ZEAMMB73_Zm00001d022277 TolB protein-related in Zea mays

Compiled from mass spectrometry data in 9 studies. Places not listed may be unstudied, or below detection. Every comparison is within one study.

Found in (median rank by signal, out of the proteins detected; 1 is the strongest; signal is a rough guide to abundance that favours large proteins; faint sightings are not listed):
- root — rank 170 of 1000 (5 studies, 52 to 480)
- callus — rank 500 of 1400 (1 study)
- root (Zea mays with Herbaspirillum seropedicae) — rank 510 of 1000 (1 study)

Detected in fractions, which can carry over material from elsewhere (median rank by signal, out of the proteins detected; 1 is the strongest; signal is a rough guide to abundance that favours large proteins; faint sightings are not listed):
- root apoplast, apoplastic fluid — rank 180 of 1200 (1 study)

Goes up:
- callus induced from immature embryo (one month) vs immature embryo, in callus induced in culture from immature zygotic embryos of maize Tuxpeño VS-535 vs immature zygotic embryos of maize Tuxpeño VS-535: quantified only in Callus from immature (n=3)
- callus induced from mature embryo (one month) vs mature embryo, in callus induced in culture from mature zygotic embryos of maize Tuxpeño VS-535 vs mature zygotic embryos of maize Tuxpeño VS-535: quantified only in Callus from mature (n=3)
- drought (10 days) vs well-watered, in inbred B73, in RuBisCO-depleted leaf extracts of maize inbred B73: 2.6x (n=3)
- Herbaspirillum seropedicae HRC54 inoculation vs uninoculated, in roots of maize seedlings (var. Dekalb 7815) grown in CaCl2 solution: 3.2x (n=3)

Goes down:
- live vs autoclaved Andropogon inoculum, both under ambient moisture, in roots of greenhouse-grown maize plants inoculated with Andropogon virginicus soil rhizobiota: 1.6x (n=3)